Title: Uncharacterized ABC transporter ATP-binding protein Rv0073 (Rv0073) in Mycobacterium tuberculosis [P9WQK5]

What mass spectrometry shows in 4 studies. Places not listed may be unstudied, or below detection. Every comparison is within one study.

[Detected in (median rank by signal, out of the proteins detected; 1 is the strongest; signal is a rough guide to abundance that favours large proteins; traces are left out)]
  cultured cells: #1100 of 2500 (4 studies, 440 to 1600)

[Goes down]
  Mycobacterium tuberculosis H37Ra cells grown in 7H9 medium with OADC | corramycin (0.125x MIC, 5 d) vs DMSO | 3.5x (n=4)
  cell pellets of Mycobacterium tuberculosis cultures | streptomycin and telaprevir vs streptomycin alone | 2.2x (n=3)